## ENODL13 (Early nodulin-like protein 13), Arabidopsis thaliana [Q8LC95]

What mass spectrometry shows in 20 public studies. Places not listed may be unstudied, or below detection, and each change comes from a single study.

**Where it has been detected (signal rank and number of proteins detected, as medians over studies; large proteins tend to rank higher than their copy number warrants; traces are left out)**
root: no. 2000 of 7800 (2 studies, 1700 to 2200)
cultured cells: no. 1700 of 4700 (2 studies, 1400 to 2000)
seedling: no. 2300 of 5200 (6 studies, 1000 to 3100)
leaf epidermis: no. 2000 of 3700 (1 study)
cell suspension culture: no. 2300 of 4800 (1 study)
seed: no. 3000 of 7800 (1 study)
dry seed: no. 1900 of 2800 (1 study)
leaf: no. 2100 of 3200 (3 studies, 1800 to 3000)
whole plant: no. 2800 of 4900 (3 studies, 2600 to 5600)
leaf epidermis (Arabidopsis thaliana with Fusarium graminearum): no. 2500 of 3600 (1 study)

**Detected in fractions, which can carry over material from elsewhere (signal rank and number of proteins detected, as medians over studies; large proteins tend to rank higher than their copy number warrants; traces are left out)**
seed, polysomes: no. 1500 of 6400 (1 study)
seed, monosomes: no. 1400 of 5900 (1 study)

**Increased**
seeds of Arabidopsis thaliana accession Cvi-0 vs seeds of Arabidopsis thaliana accession Col-0 | Cvi-0 vs Col-0, imbibed seeds, monosomal fraction | 3.8× (n=3)
whole seedlings of Arabidopsis thaliana Col-0 grown 3 days in the dark | 96 h white light vs 0 h (etiolated) | 1.5× (n=3)
Arabidopsis thaliana Col-0 plants | nitrogen starvation vs control with nitrogen | 1.8× (n=4)
Arabidopsis thaliana plants | nitrogen starvation vs control with nitrogen, in atg5 knockout | 1.8× (n=4)
Arabidopsis thaliana plants | nitrogen starvation vs control with nitrogen, in atg7 knockout | 1.7× (n=4)

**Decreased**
Arabidopsis thaliana plants | carbon starvation vs control with carbon, in atg8 nine-gene mutant | 1.6× (n=4)